**Protein content of human T cell acute lymphoblastic leukemia cells (1 to 226 of 7467)**

Human T cell acute lymphoblastic leukemia (T-ALL) cells were profiled by isobaric-tag proteomics. T-ALL often carries gain-of-function NOTCH1 mutations, and the study examined resistance to pharmacological Notch inhibition, which arises through loss of the PI3K regulatory subunit PIK3R1 and the resulting higher PI3K/Akt signalling. This page combines all samples, so Notch-inhibitor-treated and PIK3R1-deficient cells are pooled with their controls.

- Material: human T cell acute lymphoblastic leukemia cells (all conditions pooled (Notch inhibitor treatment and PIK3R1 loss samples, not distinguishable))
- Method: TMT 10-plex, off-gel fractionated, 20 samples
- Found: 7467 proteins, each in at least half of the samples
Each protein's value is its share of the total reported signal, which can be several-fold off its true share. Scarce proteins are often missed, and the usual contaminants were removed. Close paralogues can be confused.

- H4C1 Histone H4 — 1.2%
- TUBA1A Tubulin alpha-1A chain — 0.8%
- HSP90AB1 Heat shock protein HSP 90-beta — 0.75%
- HSPD1 60 kDa heat shock protein, mitochondrial — 0.73%
- MSN Moesin — 0.69%
- PGK1 Phosphoglycerate kinase 1 — 0.58%
- ENO1 Alpha-enolase — 0.57%
- HNRNPC Heterogeneous nuclear ribonucleoproteins C1/C2 — 0.56%
- NCL Nucleolin — 0.55%
- GAPDH Glyceraldehyde-3-phosphate dehydrogenase — 0.55%
- CFL1 Cofilin-1 — 0.52%
- HNRNPM Heterogeneous nuclear ribonucleoprotein M — 0.51%
- HNRNPA2B1 Heterogeneous nuclear ribonucleoproteins A2/B1 — 0.51%
- SPTAN1 Spectrin alpha chain, non-erythrocytic 1 — 0.49%
- NPM1 Nucleophosmin — 0.46%
- PPIA Peptidyl-prolyl cis-trans isomerase A — 0.44%
- HSPA8 Heat shock cognate 71 kDa protein — 0.44%
- HNRNPD Heterogeneous nuclear ribonucleoprotein D0 — 0.43%
- EEF2 Elongation factor 2 — 0.42%
- MYH9 Myosin-9 — 0.42%
- STIP1 Stress-induced-phosphoprotein 1 — 0.41%
- HNRNPU Heterogeneous nuclear ribonucleoprotein U — 0.4%
- HSPA1B Heat shock 70 kDa protein 1B — 0.38%
- LDHA L-lactate dehydrogenase A chain — 0.37%
- PARP1 Poly [ADP-ribose] polymerase 1 — 0.36%
- SPTBN1 Spectrin beta chain, non-erythrocytic 1 — 0.36%
- VIM Vimentin — 0.34%
- FLNA Filamin-A — 0.33%
- LMNB1 Lamin-B1 — 0.32%
- ALDOA Fructose-bisphosphate aldolase A — 0.32%
- NONO Non-POU domain-containing octamer-binding protein — 0.32%
- HSPE1 10 kDa heat shock protein, mitochondrial — 0.32%
- H2AX Histone H2AX — 0.31%
- HSPA5 Endoplasmic reticulum chaperone BiP — 0.3%
- ACTB Actin, cytoplasmic 1 — 0.3%
- TPI1 Triosephosphate isomerase — 0.3%
- HSP90AA1 Heat shock protein HSP 90-alpha — 0.29%
- XRCC6 X-ray repair cross-complementing protein 6 — 0.29%
- RPS3A Small ribosomal subunit protein eS1 — 0.29%
- RPL3 Large ribosomal subunit protein uL3 — 0.29%
- PRKDC DNA-dependent protein kinase catalytic subunit — 0.29%
- HSP90B1 Endoplasmin — 0.27%
- TKT Transketolase — 0.27%
- CALR Calreticulin — 0.27%
- DDX5 Probable ATP-dependent RNA helicase DDX5 — 0.27%
- CCT8 T-complex protein 1 subunit theta — 0.27%
- HSPA9 Stress-70 protein, mitochondrial — 0.26%
- LDHB L-lactate dehydrogenase — 0.25%
- HSPA4 Heat shock 70 kDa protein 4 — 0.25%
- TLN1 Talin-1 — 0.25%
- TUBB Tubulin beta chain — 0.25%
- ANXA6 Annexin A6 — 0.25%
- HNRNPR Heterogeneous nuclear ribonucleoprotein R — 0.24%
- MDH2 Malate dehydrogenase, mitochondrial — 0.24%
- PFN1 Profilin-1 — 0.24%
- H1-3 Histone H1.3 — 0.24%
- ATP5F1B ATP synthase F(1) complex subunit beta, mitochondrial — 0.24%
- TPM3 Tropomyosin alpha-3 chain — 0.24%
- TRIM28 Transcription intermediary factor 1-beta — 0.24%
- SFPQ Splicing factor, proline- and glutamine-rich — 0.24%
- RPL7A Large ribosomal subunit protein eL8 — 0.24%
- RPL4 Large ribosomal subunit protein uL4 — 0.23%
- P4HB Protein disulfide-isomerase — 0.22%
- TOP1 DNA topoisomerase 1 — 0.22%
- VDAC1 Non-selective voltage-gated ion channel VDAC1 — 0.22%
- HNRNPK Heterogeneous nuclear ribonucleoprotein K — 0.22%
- YWHAE 14-3-3 protein epsilon — 0.22%
- FKBP4 Peptidyl-prolyl cis-trans isomerase FKBP4 — 0.22%
- PDIA3 Protein disulfide-isomerase A3 — 0.22%
- PHB2 Prohibitin-2 — 0.22%
- CCT6A T-complex protein 1 subunit zeta — 0.21%
- STMN1 Stathmin — 0.21%
- EEF1G Elongation factor 1-gamma — 0.21%
- MATR3 Matrin-3 — 0.21%
- TOP2B DNA topoisomerase 2-beta — 0.21%
- MKI67 Proliferation marker protein Ki-67 — 0.21%
- RBMX RNA-binding motif protein, X chromosome — 0.21%
- TOP2A DNA topoisomerase 2-alpha — 0.2%
- CCT3 T-complex protein 1 subunit gamma — 0.2%
- RPS10 Small ribosomal subunit protein eS10 — 0.2%
- PKM Pyruvate kinase PKM — 0.2%
- HNRNPH1 Heterogeneous nuclear ribonucleoprotein H — 0.19%
- RPS4X Small ribosomal subunit protein eS4, X isoform — 0.19%
- EIF5A Eukaryotic translation initiation factor 5A-1 — 0.19%
- RPL13 Large ribosomal subunit protein eL13 — 0.19%
- NME1-NME2 Nucleoside diphosphate kinase — 0.19%
- UBA1 Ubiquitin-like modifier-activating enzyme 1 — 0.19%
- SERPINB1 Leukocyte elastase inhibitor — 0.19%
- PCNA Proliferating cell nuclear antigen — 0.19%
- DYNC1H1 Cytoplasmic dynein 1 heavy chain 1 — 0.19%
- PABPC1 Polyadenylate-binding protein 1 — 0.19%
- NUMA1 Nuclear mitotic apparatus protein 1 — 0.19%
- SUPT16H FACT complex subunit SPT16 — 0.18%
- HYOU1 Hypoxia up-regulated protein 1 — 0.18%
- RPS2 Small ribosomal subunit protein uS5 — 0.18%
- PPA1 Inorganic pyrophosphatase — 0.18%
- SLC25A5 ADP/ATP translocase 2 — 0.18%
- HNRNPF Heterogeneous nuclear ribonucleoprotein F — 0.18%
- MDH1 Malate dehydrogenase, cytoplasmic — 0.18%
- TPR Nucleoprotein TPR — 0.18%
- NASP Nuclear autoantigenic sperm protein — 0.17%
- RPL6 Large ribosomal subunit protein eL6 — 0.17%
- RPL23A Large ribosomal subunit protein uL23 — 0.17%
- IMPDH2 Inosine-5'-monophosphate dehydrogenase 2 — 0.17%
- LRPPRC Leucine-rich PPR motif-containing protein, mitochondrial — 0.17%
- WDR1 WD repeat-containing protein 1 — 0.17%
- CCT5 T-complex protein 1 subunit epsilon — 0.17%
- CANX Calnexin — 0.17%
- MYH10 Myosin-10 — 0.17%
- H3-4 Histone H3.1t — 0.16%
- ILF3 Interleukin enhancer-binding factor 3 — 0.16%
- TALDO1 Transaldolase — 0.16%
- SSRP1 FACT complex subunit SSRP1 — 0.16%
- RPS6 Small ribosomal subunit protein eS6 — 0.16%
- MAP4 Microtubule-associated protein — 0.16%
- MCM6 DNA replication licensing factor MCM6 — 0.16%
- RPS27A Ubiquitin-ribosomal protein eS31 fusion protein — 0.16%
- AARS1 Alanine--tRNA ligase — 0.16%
- RPS3 Small ribosomal subunit protein uS3 — 0.16%
- RPL12 Large ribosomal subunit protein uL11 — 0.15%
- XRCC5 X-ray repair cross-complementing protein 5 — 0.15%
- RPS9 Small ribosomal subunit protein uS4 — 0.15%
- SSB Lupus La protein — 0.15%
- CLTC Clathrin heavy chain — 0.15%
- H1-5 Histone H1.5 — 0.15%
- SMC2 Structural maintenance of chromosomes protein 2 — 0.15%
- ACLY ATP-citrate synthase — 0.15%
- GDI2 Rab GDP dissociation inhibitor beta — 0.15%
- PHGDH D-3-phosphoglycerate dehydrogenase — 0.15%
- RPN1 Dolichyl-diphosphooligosaccharide--protein glycosyltransferase subunit 1 — 0.14%
- SMC1A Structural maintenance of chromosomes protein 1A — 0.14%
- SOD1 Superoxide dismutase [Cu-Zn] — 0.14%
- SMC4 Structural maintenance of chromosomes protein 4 — 0.14%
- RPL10A Large ribosomal subunit protein uL1 — 0.14%
- DHX9 ATP-dependent RNA helicase A — 0.14%
- ST13 Hsc70-interacting protein — 0.14%
- VDAC2 Non-selective voltage-gated ion channel VDAC2 — 0.14%
- HNRNPAB Heterogeneous nuclear ribonucleoprotein A/B — 0.14%
- GSTP1 Glutathione S-transferase P — 0.14%
- IFI16 Gamma-interferon-inducible protein 16 — 0.14%
- HNRNPL Heterogeneous nuclear ribonucleoprotein L — 0.14%
- SF3B2 Splicing factor 3B subunit 2 — 0.14%
- PSME1 Proteasome activator complex subunit 1 — 0.14%
- TFRC Transferrin receptor protein 1 — 0.13%
- H1-4 Histone H1.4 — 0.13%
- MCM2 DNA replication licensing factor MCM2 — 0.13%
- EIF4A1 Eukaryotic initiation factor 4A-I — 0.13%
- HMGB2 High mobility group protein B2 — 0.13%
- RANBP2 E3 SUMO-protein ligase RanBP2 — 0.13%
- RIN2 Ras and Rab interactor 2 — 0.13%
- TUFM Elongation factor Tu, mitochondrial — 0.13%
- YARS1 Tyrosine--tRNA ligase, cytoplasmic — 0.13%
- RPS18 Small ribosomal subunit protein uS13 — 0.13%
- PSIP1 PC4 and SFRS1-interacting protein — 0.13%
- RAN GTP-binding nuclear protein Ran — 0.13%
- SND1 Staphylococcal nuclease domain-containing protein 1 — 0.12%
- CCT7 T-complex protein 1 subunit eta — 0.12%
- EPRS1 Bifunctional glutamate/proline--tRNA ligase — 0.12%
- PAICS Bifunctional phosphoribosylaminoimidazole carboxylase/phosphoribosylaminoimidazole succinocarboxamide synthetase — 0.12%
- SAFB Scaffold attachment factor B1 — 0.12%
- PRDX6 Peroxiredoxin-6 — 0.12%
- CCT4 T-complex protein 1 subunit delta — 0.12%
- THRAP3 Thyroid hormone receptor-associated protein 3 — 0.12%
- RPS19 Small ribosomal subunit protein eS19 — 0.12%
- RPA1 Replication protein A 70 kDa DNA-binding subunit — 0.12%
- ACTN4 Alpha-actinin-4 — 0.12%
- PARK7 Parkinson disease protein 7 — 0.12%
- VCP Transitional endoplasmic reticulum ATPase — 0.12%
- ACTC1 Actin, alpha cardiac muscle 1 — 0.12%
- PA2G4 Proliferation-associated protein 2G4 — 0.12%
- PRPF8 Pre-mRNA-processing-splicing factor 8 — 0.12%
- RPL26 Large ribosomal subunit protein uL24 — 0.12%
- GPI Glucose-6-phosphate isomerase — 0.12%
- RPLP0 Large ribosomal subunit protein uL10 — 0.12%
- RACK1 Small ribosomal subunit protein RACK1 — 0.12%
- PHB1 Prohibitin 1 — 0.12%
- IDH2 Isocitrate dehydrogenase [NADP], mitochondrial — 0.12%
- RPL10 Large ribosomal subunit protein uL16 — 0.11%
- PRDX1 Peroxiredoxin-1 — 0.11%
- DDX17 RNA helicase — 0.11%
- RPSA Small ribosomal subunit protein uS2 — 0.11%
- DHX15 ATP-dependent RNA helicase DHX15 — 0.11%
- IMMT MICOS complex subunit MIC60 — 0.11%
- ADA Adenosine deaminase — 0.11%
- TCP1 T-complex protein 1 subunit alpha — 0.11%
- MSH6 DNA mismatch repair protein Msh6 — 0.11%
- EEF1B2 Elongation factor 1-beta — 0.11%
- SNRNP200 U5 small nuclear ribonucleoprotein 200 kDa helicase — 0.11%
- FH Fumarate hydratase, mitochondrial — 0.11%
- RPL24 Large ribosomal subunit protein eL24 — 0.11%
- CHD4 DNA helicase — 0.11%
- ACIN1 Apoptotic chromatin condensation inducer in the nucleus — 0.11%
- SNRPA U1 small nuclear ribonucleoprotein A — 0.11%
- CCT2 T-complex protein 1 subunit beta — 0.11%
- CAND1 Cullin-associated NEDD8-dissociated protein 1 — 0.11%
- RPS11 Small ribosomal subunit protein uS17 — 0.11%
- ADAR Double-stranded RNA-specific adenosine deaminase — 0.11%
- SMARCA5 SWI/SNF-related matrix-associated actin-dependent regulator of chromatin subfamily A member 5 — 0.11%
- MCM3 DNA replication licensing factor MCM3 — 0.11%
- KHSRP Far upstream element-binding protein 2 — 0.11%
- CAT Catalase — 0.11%
- CACYBP Calcyclin-binding protein — 0.11%
- H3BN98 40S ribosomal protein S15a — 0.11%
- HADH Hydroxyacyl-coenzyme A dehydrogenase, mitochondrial — 0.11%
- ATP5PO ATP synthase peripheral stalk subunit OSCP, mitochondrial — 0.1%
- EIF3A Eukaryotic translation initiation factor 3 subunit A — 0.1%
- DDX39B Spliceosome RNA helicase DDX39B — 0.1%
- EZR Ezrin — 0.1%
- SMC3 Structural maintenance of chromosomes protein 3 — 0.1%
- MCM7 DNA replication licensing factor MCM7 — 0.1%
- NUDC Nuclear migration protein nudC — 0.1%
- FEN1 Flap endonuclease 1 — 0.1%
- L1TD1 LINE-1 type transposase domain-containing protein 1 — 0.1%
- H3-7 Histone H3-7 — 0.1%
- HADHA Enoyl-CoA hydratase — 0.099%
- PDS5A Sister chromatid cohesion protein PDS5 homolog A — 0.099%
- LCP1 Plastin-2 — 0.099%
- RRBP1 Ribosome-binding protein 1 — 0.099%
- ATP5PD ATP synthase peripheral stalk subunit d, mitochondrial — 0.097%
- HSPB1 Heat shock protein beta-1 — 0.097%
- RPL7 Large ribosomal subunit protein uL30 — 0.097%
- ACADM Medium-chain specific acyl-CoA dehydrogenase, mitochondrial — 0.096%
- PTBP1 Polypyrimidine tract-binding protein 1 — 0.096%
- PFKP ATP-dependent 6-phosphofructokinase, platelet type — 0.096%
- HSPH1 Heat shock protein 105 kDa — 0.096%
- TMSB4X Thymosin beta-4 — 0.095%

The most abundant proteins are histones, tubulin, cytosolic and mitochondrial chaperones, glycolytic enzymes and heterogeneous nuclear ribonucleoproteins, as expected for fast-dividing leukemic cells. Moesin, myosin-9 and vimentin rank high, consistent with a lymphoid cell cytoskeleton. Because conditions are pooled, the ranking reflects an average across treatments and genotypes.